**UBR7 (UBR-type domain-containing protein), Gallus gallus**

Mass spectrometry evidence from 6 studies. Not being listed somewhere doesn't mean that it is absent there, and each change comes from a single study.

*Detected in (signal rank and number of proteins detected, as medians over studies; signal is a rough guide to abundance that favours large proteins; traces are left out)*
chondrogenic micromass culture	rank 1700 of 5900 (1 study)
bursa of Fabricius (Gallus gallus with Reticuloendotheliosis virus)	rank 1700 of 5600 (1 study)
DT40 cells	rank 1900 of 6100 (1 study)
midbrain	rank 3200 of 5800 (1 study)
liver	rank 3500 of 5300 (1 study)
brain	rank 4000 of 6300 (1 study)

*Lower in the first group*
chondrogenic micromass cultures from chicken embryonic limb bud chondroprogenitor cells; day 15 vs day 1 of chondrogenic culture: 2-fold (n=3)
chondrogenic micromass cultures from chicken embryonic limb bud chondroprogenitor cells; day 6 vs day 1 of chondrogenic culture: 1.6-fold (n=3)